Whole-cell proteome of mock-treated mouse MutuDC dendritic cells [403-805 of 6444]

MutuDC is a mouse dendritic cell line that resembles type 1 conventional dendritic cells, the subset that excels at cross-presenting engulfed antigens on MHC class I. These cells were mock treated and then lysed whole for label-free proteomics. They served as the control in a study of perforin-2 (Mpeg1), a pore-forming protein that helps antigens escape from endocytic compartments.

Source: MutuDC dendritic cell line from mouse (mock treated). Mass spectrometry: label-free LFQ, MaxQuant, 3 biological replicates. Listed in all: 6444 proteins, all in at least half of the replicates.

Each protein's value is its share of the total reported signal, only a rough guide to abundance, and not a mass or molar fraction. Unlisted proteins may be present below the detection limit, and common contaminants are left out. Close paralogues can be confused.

403. Anp32a – Acidic leucine-rich nuclear phosphoprotein 32 family member A  0.054%
404. Trim28 – Transcription intermediary factor 1-beta  0.054%
405. Septin7 – Septin-7  0.054%
406. Slc25a4 – ADP/ATP translocase 1  0.053%
407. Nop56 – Nucleolar protein 56  0.053%
408. Rps20 – Small ribosomal subunit protein uS10  0.053%
409. Dnaja1 – DnaJ homolog subfamily A member 1  0.053%
410. Srrm2 – Serine/arginine repetitive matrix protein 2  0.053%
411. Gart – Trifunctional purine biosynthetic protein adenosine-3  0.053%
412. Rps16 – Small ribosomal subunit protein uS9  0.053%
413. Fh – Fumarate hydratase, mitochondrial  0.053%
414. Uqcrc1 – Cytochrome b-c1 complex subunit 1, mitochondrial  0.053%
415. Gpx1 – Glutathione peroxidase 1  0.053%
416. Mfge8 – Lactadherin  0.053%
417. Rpl29 – Large ribosomal subunit protein eL29  0.053%
418. Eif5b – Eukaryotic translation initiation factor 5B  0.053%
419. Sf1 – Splicing factor 1  0.053%
420. Tardbp – TAR DNA-binding protein 43  0.052%
421. Immt – MICOS complex subunit Mic60  0.052%
422. Pygb – Glycogen phosphorylase, brain form  0.052%
423. Clic4 – Chloride intracellular channel protein 4  0.052%
424. Psmd3 – 26S proteasome non-ATPase regulatory subunit 3  0.052%
425. Lrrc59 – Leucine-rich repeat-containing protein 59  0.052%
426. Sf3a1 – Splicing factor 3A subunit 1  0.052%
427. Kif5b – Kinesin-1 heavy chain  0.052%
428. Xpo1 – Exportin-1  0.052%
429. Pebp1 – Phosphatidylethanolamine-binding protein 1  0.051%
430. Oat – Ornithine aminotransferase, mitochondrial  0.051%
431. Hdgf – Hepatoma-derived growth factor  0.051%
432. Rpl27a – Large ribosomal subunit protein uL15  0.051%
433. Nsun2 – RNA cytosine C(5)-methyltransferase NSUN2  0.051%
434. Tars1 – Threonine--tRNA ligase 1, cytoplasmic  0.051%
435. Tufm – Elongation factor Tu, mitochondrial  0.051%
436. Eif1 – Eukaryotic translation initiation factor 1  0.051%
437. Sdha – Succinate dehydrogenase [ubiquinone] flavoprotein subunit, mitochondrial  0.05%
438. Tfrc – Transferrin receptor protein 1  0.05%
439. Rtn4 – Reticulon-4  0.05%
440. Sptan1 – Spectrin alpha chain, non-erythrocytic 1  0.05%
441. Lasp1 – LIM and SH3 domain protein 1  0.05%
442. Rps27 – Small ribosomal subunit protein eS27  0.05%
443. Dld – Dihydrolipoyl dehydrogenase, mitochondrial  0.049%
444. Psma3 – Proteasome subunit alpha type-3  0.049%
445. Aldh9a1 – 4-trimethylaminobutyraldehyde dehydrogenase  0.049%
446. Eif2s1 – Eukaryotic translation initiation factor 2 subunit 1  0.049%
447. Rcc2 – Protein RCC2  0.049%
448. Nup93 – Nuclear pore complex protein Nup93  0.049%
449. Dpp3 – Dipeptidyl peptidase 3  0.049%
450. Got1 – Aspartate aminotransferase, cytoplasmic  0.049%
451. Psmb1 – Proteasome subunit beta type-1  0.048%
452. Eif2s2 – Eukaryotic translation initiation factor 2 subunit 2  0.048%
453. Atp5pb – ATP synthase peripheral stalk subunit b, mitochondrial  0.048%
454. Lamp1 – Lysosome-associated membrane glycoprotein 1  0.048%
455. Cox4i1 – Cytochrome c oxidase subunit 4 isoform 1, mitochondrial  0.048%
456. Ddx17 – Probable ATP-dependent RNA helicase DDX17  0.048%
457. Psmd11 – 26S proteasome non-ATPase regulatory subunit 11  0.048%
458. Smc1a – Structural maintenance of chromosomes protein 1A  0.048%
459. H1-4 – Histone H1.4  0.048%
460. Ptms – Parathymosin  0.048%
461. Esyt1 – Extended synaptotagmin-1  0.047%
462. Rangap1 – Ran GTPase-activating protein 1  0.047%
463. Tpp2 – Tripeptidyl-peptidase 2  0.047%
464. Rpl22 – Large ribosomal subunit protein eL22  0.047%
465. Uba6 – Ubiquitin-like modifier-activating enzyme 6  0.047%
466. Gars1 – Glycine--tRNA ligase  0.047%
467. Oxct1 – Succinyl-CoA:3-ketoacid coenzyme A transferase 1, mitochondrial  0.047%
468. Ube2n – Ubiquitin-conjugating enzyme E2 N  0.047%
469. U2af2 – Splicing factor U2AF 65 kDa subunit  0.047%
470. Srrt – Serrate RNA effector molecule homolog  0.047%
471. Mtpn – Myotrophin  0.047%
472. Sumo3 – Small ubiquitin-related modifier 3  0.046%
473. Smc2 – Structural maintenance of chromosomes protein 2  0.046%
474. Me2 – NAD-dependent malic enzyme, mitochondrial  0.046%
475. Usp5 – Ubiquitin carboxyl-terminal hydrolase 5  0.046%
476. Tp53 – Cellular tumor antigen p53  0.046%
477. Ruvbl2 – RuvB-like 2  0.046%
478. Eif3l – Eukaryotic translation initiation factor 3 subunit L  0.046%
479. Atp5pd – ATP synthase peripheral stalk subunit d, mitochondrial  0.046%
480. Copb2 – Coatomer subunit beta'  0.046%
481. Fubp1 – Far upstream element-binding protein 1  0.046%
482. Anxa1 – Annexin A1  0.046%
483. Rpa1 – Replication protein A 70 kDa DNA-binding subunit  0.045%
484. Psma2 – Proteasome subunit alpha type-2  0.045%
485. Rps25 – Small ribosomal subunit protein eS25  0.045%
486. Gcn1 – Stalled ribosome sensor GCN1  0.045%
487. Anpep – Aminopeptidase N  0.045%
488. Raly – RNA-binding protein Raly  0.045%
489. Etfb – Electron transfer flavoprotein subunit beta  0.045%
490. Arhgdib – Rho GDP-dissociation inhibitor 2  0.045%
491. Baz1b – Tyrosine-protein kinase BAZ1B  0.045%
492. Cad – Multifunctional protein CAD  0.045%
493. Pak2 – Serine/threonine-protein kinase PAK 2  0.045%
494. Anp32e – Acidic leucine-rich nuclear phosphoprotein 32 family member E  0.045%
495. Mif – Macrophage migration inhibitory factor  0.044%
496. Septin9 – Septin-9  0.044%
497. Nsfl1c – NSFL1 cofactor p47  0.044%
498. Prrc2c – Protein PRRC2C  0.044%
499. Lmna – Prelamin-A/C  0.044%
500. Rab6a/Rab6b – Ras-related protein Rab-6A  0.044%
501. Hnrnpa0 – Heterogeneous nuclear ribonucleoprotein A0  0.044%
502. Eif3e – Eukaryotic translation initiation factor 3 subunit E  0.044%
503. Rpl34 – Large ribosomal subunit protein eL34  0.044%
504. Psmc5 – 26S proteasome regulatory subunit 8  0.044%
505. Eif4h – Eukaryotic translation initiation factor 4H  0.043%
506. Nono – Non-POU domain-containing octamer-binding protein  0.043%
507. Lman2 – Vesicular integral-membrane protein VIP36  0.043%
508. Slc3a2 – Amino acid transporter heavy chain SLC3A2  0.043%
509. Snrpd3 – Small nuclear ribonucleoprotein Sm D3  0.043%
510. Copg1 – Coatomer subunit gamma-1  0.043%
511. Snx5 – Sorting nexin-5  0.042%
512. Smarcc1 – SWI/SNF complex subunit SMARCC1  0.042%
513. Copb1 – Coatomer subunit beta  0.042%
514. Ppp2ca – Serine/threonine-protein phosphatase 2A catalytic subunit alpha isoform  0.042%
515. Smc3 – Structural maintenance of chromosomes protein 3  0.042%
516. Colgalt1 – Procollagen galactosyltransferase 1  0.042%
517. Mars1 – Methionine--tRNA ligase, cytoplasmic  0.042%
518. Rpl36a – Large ribosomal subunit protein eL42  0.042%
519. Rrm2 – Ribonucleoside-diphosphate reductase subunit M2  0.042%
520. Strap – Serine-threonine kinase receptor-associated protein  0.042%
521. Efhd2 – EF-hand domain-containing protein D2  0.041%
522. Pkd1l1 – Polycystin-1-like protein 1  0.041%
523. Erap1 – Endoplasmic reticulum aminopeptidase 1  0.041%
524. Twf2 – Twinfilin-2  0.041%
525. Apex1 – DNA repair nuclease/redox regulator APEX1  0.041%
526. Otub1 – Ubiquitin thioesterase OTUB1  0.041%
527. Erh – Enhancer of rudimentary homolog  0.041%
528. Rab14 – Ras-related protein Rab-14  0.041%
529. Cbx3 – Chromobox protein homolog 3  0.041%
530. Coro1b – Coronin-1B  0.041%
531. Psmd6 – 26S proteasome non-ATPase regulatory subunit 6  0.041%
532. Fbl – rRNA 2'-O-methyltransferase fibrillarin  0.041%
533. Tnpo1 – Transportin-1  0.041%
534. Ppid – Peptidyl-prolyl cis-trans isomerase D  0.041%
535. Csde1 – Cold shock domain-containing protein E1  0.041%
536. Vasp – Vasodilator-stimulated phosphoprotein  0.041%
537. Isyna1 – Inositol-3-phosphate synthase 1  0.04%
538. Eif3d – Eukaryotic translation initiation factor 3 subunit D  0.04%
539. Rab5c – Ras-related protein Rab-5C  0.04%
540. Rpl35a – Large ribosomal subunit protein eL33  0.04%
541. Rpl10/Rpl10l – Large ribosomal subunit protein uL16  0.04%
542. Nars1 – Asparagine--tRNA ligase, cytoplasmic  0.04%
543. Vapa – Vesicle-associated membrane protein-associated protein A  0.04%
544. Hsd17b4 – Peroxisomal multifunctional enzyme type 2  0.04%
545. Txndc5 – Thioredoxin domain-containing protein 5  0.04%
546. Cdc5l – Cell division cycle 5-like protein  0.04%
547. Top1 – DNA topoisomerase 1  0.04%
548. Nup210 – Nuclear pore membrane glycoprotein 210  0.04%
549. Atp5f1c – ATP synthase F(1) complex subunit gamma, mitochondrial  0.04%
550. Cox5a – Cytochrome c oxidase subunit 5A, mitochondrial  0.039%
551. Sh3bgrl3 – SH3 domain-binding glutamic acid-rich-like protein 3  0.039%
552. Capg – Macrophage-capping protein  0.039%
553. Ctss – Cathepsin S  0.039%
554. Eif3f – Eukaryotic translation initiation factor 3 subunit F  0.039%
555. Pnp – Purine nucleoside phosphorylase  0.039%
556. Arpc3 – Actin-related protein 2/3 complex subunit 3  0.039%
557. Ruvbl1 – RuvB-like 1  0.039%
558. Mta2 – Metastasis-associated protein MTA2  0.039%
559. Rac1 – Ras-related C3 botulinum toxin substrate 1  0.039%
560. Naaa – N-acylethanolamine-hydrolyzing acid amidase  0.038%
561. Ddx6 – Probable ATP-dependent RNA helicase DDX6  0.038%
562. Gspt1 – Eukaryotic peptide chain release factor GTP-binding subunit ERF3A  0.038%
563. Srsf7 – Serine/arginine-rich splicing factor 7  0.038%
564. Hnrnpll – Heterogeneous nuclear ribonucleoprotein L-like  0.038%
565. Txnl1 – Thioredoxin-like protein 1  0.038%
566. Thrap3 – Thyroid hormone receptor-associated protein 3  0.038%
567. Manf – Mesencephalic astrocyte-derived neurotrophic factor  0.038%
568. Sptbn1 – Spectrin beta chain, non-erythrocytic 1  0.038%
569. Fen1 – Flap endonuclease 1  0.038%
570. Glg1 – Golgi apparatus protein 1  0.038%
571. Mlec – Malectin  0.038%
572. Cbx5 – Chromobox protein homolog 5  0.038%
573. Cnbp – CCHC-type zinc finger nucleic acid binding protein  0.038%
574. Psmc1 – 26S proteasome regulatory subunit 4  0.038%
575. Phb2 – Prohibitin-2  0.038%
576. Kpna2 – Importin subunit alpha-1  0.038%
577. Uso1 – General vesicular transport factor p115  0.038%
578. Tor1aip1 – Torsin-1A-interacting protein 1  0.038%
579. Acat1 – Acetyl-CoA acetyltransferase, mitochondrial  0.038%
580. Map4 – Microtubule-associated protein 4  0.038%
581. Snrpd2 – Small nuclear ribonucleoprotein Sm D2  0.038%
582. Etf1 – Eukaryotic peptide chain release factor subunit 1  0.037%
583. Aldh2 – Aldehyde dehydrogenase, mitochondrial  0.037%
584. Adh5 – Alcohol dehydrogenase class-3  0.037%
585. Yars1 – Tyrosine--tRNA ligase, cytoplasmic  0.037%
586. Tcea1 – Transcription elongation factor A protein 1  0.037%
587. Tpd52 – Tumor protein D52  0.037%
588. Rap1a – Ras-related protein Rap-1A  0.037%
589. Alox5ap – Arachidonate 5-lipoxygenase-activating protein  0.037%
590. Snu13 – NHP2-like protein 1  0.037%
591. Dnajb11 – DnaJ homolog subfamily B member 11  0.037%
592. Ppa1 – Inorganic pyrophosphatase  0.037%
593. Samhd1 – Deoxynucleoside triphosphate triphosphohydrolase SAMHD1  0.037%
594. Acin1 – Apoptotic chromatin condensation inducer in the nucleus  0.037%
595. Psmc4 – 26S proteasome regulatory subunit 6B  0.037%
596. Asah1 – Acid ceramidase  0.037%
597. Acot7 – Cytosolic acyl coenzyme A thioester hydrolase  0.036%
598. Nucb1 – Nucleobindin-1  0.036%
599. Ipo9 – Importin-9  0.036%
600. Aacs – Acetoacetyl-CoA synthetase  0.036%
601. Get3 – ATPase GET3  0.036%
602. Eif3g – Eukaryotic translation initiation factor 3 subunit G  0.036%
603. Tap2 – Antigen peptide transporter 2  0.036%
604. Srsf2 – Serine/arginine-rich splicing factor 2  0.036%
605. Eif3i – Eukaryotic translation initiation factor 3 subunit I  0.036%
606. Lrpprc – Leucine-rich PPR motif-containing protein, mitochondrial  0.036%
607. Grk2 – Beta-adrenergic receptor kinase 1  0.036%
608. Rbm39 – RNA-binding protein 39  0.036%
609. Cd180 – CD180 antigen  0.035%
610. Pds5a – Sister chromatid cohesion protein PDS5 homolog A  0.035%
611. Smchd1 – Structural maintenance of chromosomes flexible hinge domain-containing protein 1  0.035%
612. Ddx19a – ATP-dependent RNA helicase DDX19A  0.035%
613. Basp1 – Brain acid soluble protein 1  0.035%
614. Ccdc88b – Coiled-coil domain-containing protein 88B  0.035%
615. Pdlim5 – PDZ and LIM domain protein 5  0.035%
616. Edc4 – Enhancer of mRNA-decapping protein 4  0.035%
617. Ubap2l – Ubiquitin-associated protein 2-like  0.035%
618. Sars1 – Serine--tRNA ligase, cytoplasmic  0.035%
619. U2af1 – Splicing factor U2AF 35 kDa subunit  0.035%
620. Nap1l1 – Nucleosome assembly protein 1-like 1  0.035%
621. Bub3 – Mitotic checkpoint protein BUB3  0.035%
622. Rplp1 – Large ribosomal subunit protein P1  0.035%
623. Ube2d3/Ube2d2 – Ubiquitin-conjugating enzyme E2 D3  0.035%
624. Rps10 – Small ribosomal subunit protein eS10  0.035%
625. Ogdh – 2-oxoglutarate dehydrogenase complex component E1  0.035%
626. H2-K1 – H-2 class I histocompatibility antigen, K-B alpha chain  0.035%
627. Atp5if1 – ATPase inhibitor, mitochondrial  0.034%
628. Hcfc1 – Host cell factor 1  0.034%
629. Rbbp4 – Histone-binding protein RBBP4  0.034%
630. Rab10 – Ras-related protein Rab-10  0.034%
631. Septin2 – Septin-2  0.034%
632. Hadhb – Trifunctional enzyme subunit beta, mitochondrial  0.034%
633. Rsl1d1 – Ribosomal L1 domain-containing protein 1  0.034%
634. Ehd1 – EH domain-containing protein 1  0.034%
635. Psmc3 – 26S proteasome regulatory subunit 6A  0.034%
636. H1-3 – Histone H1.3  0.034%
637. Vav1 – Proto-oncogene vav  0.034%
638. Ckap5 – Cytoskeleton-associated protein 5  0.034%
639. Ubr4 – E3 ubiquitin-protein ligase UBR4  0.034%
640. Glod4 – Glyoxalase domain-containing protein 4  0.034%
641. Mapre1 – Microtubule-associated protein RP/EB family member 1  0.034%
642. Dek – Protein DEK  0.034%
643. Akr1a1 – Aldo-keto reductase family 1 member A1  0.034%
644. Ifi204 – Interferon-activable protein 204  0.034%
645. G3bp2 – Ras GTPase-activating protein-binding protein 2  0.034%
646. Rbm3 – RNA-binding protein 3  0.034%
647. Anxa7 – Annexin A7  0.034%
648. Gpd2 – Glycerol-3-phosphate dehydrogenase, mitochondrial  0.033%
649. Aldh18a1 – Delta-1-pyrroline-5-carboxylate synthase  0.033%
650. Psma4 – Proteasome subunit alpha type-4  0.033%
651. Cndp2 – Cytosolic non-specific dipeptidase  0.033%
652. Nme1 – Nucleoside diphosphate kinase A  0.033%
653. Pgls – 6-phosphogluconolactonase  0.033%
654. Sugt1 – Protein SGT1 homolog  0.033%
655. Tcof1 – Treacle protein  0.033%
656. Cat – Catalase  0.033%
657. Snrnp70 – U1 small nuclear ribonucleoprotein 70 kDa  0.033%
658. Dock10 – Dedicator of cytokinesis protein 10  0.033%
659. Dbn1 – Drebrin  0.033%
660. Anp32b – Acidic leucine-rich nuclear phosphoprotein 32 family member B  0.033%
661. Hdac1 – Histone deacetylase 1  0.033%
662. Hars1 – Histidine--tRNA ligase, cytoplasmic  0.033%
663. Coro1c – Coronin-1C  0.033%
664. Dstn – Destrin  0.033%
665. Vrk1 – Serine/threonine-protein kinase VRK1  0.033%
666. Chmp4b – Charged multivesicular body protein 4b  0.033%
667. Btf3 – Transcription factor BTF3  0.033%
668. Tapbp – Tapasin  0.033%
669. Dock2 – Dedicator of cytokinesis protein 2  0.033%
670. Erlin2 – Erlin-2  0.032%
671. Prep – Prolyl endopeptidase  0.032%
672. Aimp1 – Aminoacyl tRNA synthase complex-interacting multifunctional protein 1  0.032%
673. Sec31a – Protein transport protein Sec31A  0.032%
674. Tbcb – Tubulin-folding cofactor B  0.032%
675. Ncapd2 – Condensin complex subunit 1  0.032%
676. Esd – S-formylglutathione hydrolase  0.032%
677. Psmc6 – 26S proteasome regulatory subunit 10B  0.032%
678. Abcf2 – ATP-binding cassette sub-family F member 2  0.032%
679. Atp5po – ATP synthase peripheral stalk subunit OSCP, mitochondrial  0.032%
680. Stat1 – Signal transducer and activator of transcription 1  0.032%
681. Lrrfip1 – Leucine-rich repeat flightless-interacting protein 1  0.032%
682. FAM120A – Constitutive coactivator of PPAR-gamma-like protein 1  0.032%
683. Uba2 – SUMO-activating enzyme subunit 2  0.032%
684. Khdrbs1 – KH domain-containing, RNA-binding, signal transduction-associated protein 1  0.032%
685. Psmb4 – Proteasome subunit beta type-4  0.032%
686. Phgdh – D-3-phosphoglycerate dehydrogenase  0.031%
687. M6pr – Cation-dependent mannose-6-phosphate receptor  0.031%
688. Pld4 – 5'-3' exonuclease PLD4  0.031%
689. Qars1 – Glutamine--tRNA ligase  0.031%
690. Dlst – Dihydrolipoyllysine-residue succinyltransferase component of 2-oxoglutarate dehydrogenase complex, mitochondrial  0.031%
691. Slc25a24 – Mitochondrial adenyl nucleotide antiporter SLC25A24  0.031%
692. Rpl37a – Large ribosomal subunit protein eL43  0.031%
693. Dpp4 – Dipeptidyl peptidase 4  0.031%
694. Cdk1 – Cyclin-dependent kinase 1  0.031%
695. Aldh1a2 – Retinal dehydrogenase 2  0.031%
696. Slk – STE20-like serine/threonine-protein kinase  0.031%
697. Gsr – Glutathione reductase, mitochondrial  0.031%
698. Lars1 – Leucine--tRNA ligase, cytoplasmic  0.031%
699. Cnn2 – Calponin-2  0.031%
700. Tsn – Translin  0.031%
701. Farsb – Phenylalanine--tRNA ligase beta subunit  0.03%
702. Zyx – Zyxin  0.03%
703. Smarca4 – SWI/SNF-related matrix-associated actin-dependent regulator of chromatin subfamily A member 4  0.03%
704. Tmed10 – Transmembrane emp24 domain-containing protein 10  0.03%
705. Ezr – Ezrin  0.03%
706. Capn1 – Calpain-1 catalytic subunit  0.03%
707. Puf60 – Poly(U)-binding-splicing factor PUF60  0.03%
708. Cnot1 – CCR4-NOT transcription complex subunit 1  0.03%
709. Ube2l3 – Ubiquitin-conjugating enzyme E2 L3  0.03%
710. Eif2a – Eukaryotic translation initiation factor 2A  0.03%
711. Adsl – Adenylosuccinate lyase  0.03%
712. Uchl5 – Ubiquitin carboxyl-terminal hydrolase isozyme L5  0.03%
713. Lta4h – Leukotriene A-4 hydrolase  0.03%
714. Ssrp1 – FACT complex subunit SSRP1  0.03%
715. Mat2a – S-adenosylmethionine synthase isoform type-2  0.03%
716. Atox1 – Copper transport protein ATOX1  0.03%
717. Gusb – Beta-glucuronidase  0.03%
718. Fnbp1 – Formin-binding protein 1  0.03%
719. Cmpk1 – UMP-CMP kinase  0.029%
720. Acaca – Acetyl-CoA carboxylase 1  0.029%
721. Naa15 – N-alpha-acetyltransferase 15, NatA auxiliary subunit  0.029%
722. Glrx3 – Glutaredoxin-3  0.029%
723. Ap1g1 – AP-1 complex subunit gamma-1  0.029%
724. Hmox2 – Heme oxygenase 2  0.029%
725. Api5 – Apoptosis inhibitor 5  0.029%
726. Plaa – Phospholipase A-2-activating protein  0.029%
727. Acsl5 – Long-chain-fatty-acid--CoA ligase 5  0.029%
728. Farsa – Phenylalanine--tRNA ligase alpha subunit  0.029%
729. Eif4g2 – Eukaryotic translation initiation factor 4 gamma 2  0.029%
730. Acaa1a/Acaa1b – 3-ketoacyl-CoA thiolase A, peroxisomal  0.029%
731. Tra2b – Transformer-2 protein homolog beta  0.029%
732. Park7 – Parkinson disease protein 7 homolog  0.029%
733. Mtrex – Exosome RNA helicase MTR4  0.029%
734. Dpy30 – Protein dpy-30 homolog  0.029%
735. Sart1 – U4/U6.U5 tri-snRNP-associated protein 1  0.029%
736. Ppm1g – Protein phosphatase 1G  0.029%
737. Atl3 – Atlastin-3  0.028%
738. Rbm25 – RNA-binding protein 25  0.028%
739. Nans – N-acetylneuraminate-9-phosphate synthase  0.028%
740. Dnaja2 – DnaJ homolog subfamily A member 2  0.028%
741. Bpnt1 – 3'(2'),5'-bisphosphate nucleotidase 1  0.028%
742. Akr1b1 – Aldo-keto reductase family 1 member B1  0.028%
743. Lig1 – DNA ligase 1  0.028%
744. Psmb10 – Proteasome subunit beta type-10  0.028%
745. Eif3j1/Eif3j2 – Eukaryotic translation initiation factor 3 subunit J-A  0.028%
746. Atxn2l – Ataxin-2-like protein  0.028%
747. Dctn1 – Dynactin subunit 1  0.028%
748. Snrpa1 – U2 small nuclear ribonucleoprotein A'  0.028%
749. Sarnp – SAP domain-containing ribonucleoprotein  0.028%
750. Sumo2 – Small ubiquitin-related modifier 2  0.028%
751. Eif3m – Eukaryotic translation initiation factor 3 subunit M  0.027%
752. Xpnpep1 – Xaa-Pro aminopeptidase 1  0.027%
753. Luc7l2 – Putative RNA-binding protein Luc7-like 2  0.027%
754. Evl – Ena/VASP-like protein  0.027%
755. Cox5b – Cytochrome c oxidase subunit 5B, mitochondrial  0.027%
756. Hsd17b12 – Very-long-chain 3-oxoacyl-CoA reductase  0.027%
757. Ddx18 – ATP-dependent RNA helicase DDX18  0.027%
758. Ap2b1 – AP-2 complex subunit beta  0.027%
759. Atp6v1b2 – V-type proton ATPase subunit B, brain isoform  0.027%
760. Usp9x – Ubiquitin carboxyl-terminal hydrolase 9X  0.027%
761. Rbm14 – RNA-binding protein 14  0.027%
762. Flii – Protein flightless-1 homolog  0.027%
763. Bclaf1 – Bcl-2-associated transcription factor 1  0.027%
764. Tubb6 – Tubulin beta-6 chain  0.027%
765. Ddx46 – Probable ATP-dependent RNA helicase DDX46  0.027%
766. Atp13a1 – Endoplasmic reticulum transmembrane helix translocase  0.027%
767. Rpl32 – Large ribosomal subunit protein eL32  0.027%
768. Erp44 – Endoplasmic reticulum resident protein 44  0.027%
769. Hprt1 – Hypoxanthine-guanine phosphoribosyltransferase  0.027%
770. Ptgs1 – Prostaglandin G/H synthase 1  0.027%
771. Septin11 – Septin-11  0.027%
772. Nolc1 – Nucleolar and coiled-body phosphoprotein 1  0.027%
773. Arhgap1 – Rho GTPase-activating protein 1  0.026%
774. Eif3h – Eukaryotic translation initiation factor 3 subunit H  0.026%
775. Npc2 – NPC intracellular cholesterol transporter 2  0.026%
776. Nup155 – Nuclear pore complex protein Nup155  0.026%
777. Naga – Alpha-N-acetylgalactosaminidase  0.026%
778. Cst3 – Cystatin-C  0.026%
779. Rad23b – UV excision repair protein RAD23 homolog B  0.026%
780. Prdx6 – Peroxiredoxin-6  0.026%
781. Ogt – UDP-N-acetylglucosamine--peptide N-acetylglucosaminyltransferase 110 kDa subunit  0.026%
782. Sae1 – SUMO-activating enzyme subunit 1  0.026%
783. Dbnl – Drebrin-like protein  0.026%
784. Kif11 – Kinesin-like protein KIF11  0.026%
785. Pacsin2 – Protein kinase C and casein kinase substrate in neurons protein 2  0.026%
786. Atp5f1d – ATP synthase F(1) complex subunit delta, mitochondrial  0.026%
787. Nap1l4 – Nucleosome assembly protein 1-like 4  0.026%
788. Polr2a – DNA-directed RNA polymerase II subunit RPB1  0.026%
789. Aimp2 – Aminoacyl tRNA synthase complex-interacting multifunctional protein 2  0.026%
790. Snw1 – SNW domain-containing protein 1  0.025%
791. Rhog – Rho-related GTP-binding protein RhoG  0.025%
792. Eif5 – Eukaryotic translation initiation factor 5  0.025%
793. Coro7 – Coronin-7  0.025%
794. Cdc37 – Hsp90 co-chaperone Cdc37  0.025%
795. Psip1 – PC4 and SFRS1-interacting protein  0.025%
796. Ap1m1 – AP-1 complex subunit mu-1  0.025%
797. Eif3k – Eukaryotic translation initiation factor 3 subunit K  0.025%
798. Tlr12 – Toll-like receptor 12  0.025%
799. Ddx1 – ATP-dependent RNA helicase DDX1  0.025%
800. Cyb5a – Cytochrome b5  0.025%
801. H2-D1 – H-2 class I histocompatibility antigen, D-B alpha chain  0.025%
802. Lyar – Cell growth-regulating nucleolar protein  0.025%
803. Ranbp3 – Ran-binding protein 3  0.025%
804. Psmd13 – 26S proteasome non-ATPase regulatory subunit 13  0.025%
805. Snrpd1 – Small nuclear ribonucleoprotein Sm D1  0.025%